**RPL5B – Large ribosomal subunit protein uL18y in Arabidopsis thaliana [P49227]**

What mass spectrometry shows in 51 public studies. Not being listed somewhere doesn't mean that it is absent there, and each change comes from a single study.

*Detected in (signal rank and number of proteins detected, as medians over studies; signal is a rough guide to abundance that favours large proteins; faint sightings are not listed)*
* mature pollen | rank 42 of 3700 (1 study)
* seed | rank 110 of 7800 (1 study)
* root | rank 200 of 4800 (5 studies, 12 to 4300)
* seedling (Arabidopsis thaliana with Actinacidiphila bryophytorum) | rank 260 of 2400 (1 study)
* seedling (Arabidopsis thaliana with Actinacidiphila cocklensis) | rank 270 of 2400 (1 study)
* leaf | rank 580 of 2900 (8 studies, middle half 200 to 950)
* shoot | rank 840 of 4100 (4 studies, 120 to 3600)
* cultured cells | rank 1000 of 5100 (2 studies, 190 to 1900)
* cell suspension culture | rank 1000 of 4800 (1 study)
* dry seed | rank 840 of 2800 (1 study)
* embryo | rank 740 of 1900 (1 study)
* seedling | rank 1200 of 4200 (12 studies, middle half 260 to 1800)
* whole plant | rank 1600 of 4600 (5 studies, 1400 to 1800)
* leaf epidermis (Arabidopsis thaliana with Fusarium graminearum) | rank 2100 of 3600 (1 study)
* rosette | rank 2300 of 3800 (3 studies, 1000 to 3200)
* leaf epidermis | rank 2500 of 3700 (1 study)

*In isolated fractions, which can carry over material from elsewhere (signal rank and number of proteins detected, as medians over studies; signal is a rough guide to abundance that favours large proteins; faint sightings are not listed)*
* inflorescence, nuclei-enriched extract | rank 66 of 3200 (1 study)
* root, plasma membrane | rank 110 of 4800 (1 study)
* cultured cells, clathrin-coated vesicles | rank 120 of 3400 (1 study)
* chloroplasts | rank 290 of 3700 (1 study)
* cotyledon, soluble fraction | rank 260 of 1800 (1 study)
* shoot, thylakoids | rank 530 of 2600 (1 study)
* cell suspension culture, soluble fraction | rank 1500 of 6000 (1 study)

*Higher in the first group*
* Arabidopsis thaliana suspension cell cultures | phosphite vs phosphate-starved | 1.6× (n=4)
* leaves of hydroponically grown Arabidopsis thaliana Col-0 wild-type plants | cold (5 °C, 7 days) at low light vs 20 °C at standard light, both with dexamethasone | 6.4×
* leaves of hydroponically grown Arabidopsis thaliana plants carrying dexamethasone-inducible HvCKX2 (DEX:CKX) | cold (5 °C, 7 days) at low light vs 20 °C at standard light, both with dexamethasone | 3.7×
* leaves of 28-day-old Arabidopsis thaliana plants | pNHP1 line vs wild type | 1.8× (n=3)
* leaves of 28-day-old Arabidopsis thaliana plants | pNHP2 line vs wild type | 2× (n=3)

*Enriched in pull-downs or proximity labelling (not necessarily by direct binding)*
* anti-GFP pull-downs from leaves of adult Arabidopsis thaliana plants inoculated with Pseudomonas syringae pv. tomato DC3000 (HopZ1a) | YFP-RH3 pull-down vs untransformed control, Pst DC3000 (HopZ1a) inoculated | 2.9× (n=3)
* immunoprecipitates from mitochondria-enriched fractions of Arabidopsis thaliana seedlings | RPL18 pull-down vs Col-0 control | quantified only in RPL18 IP (n=2)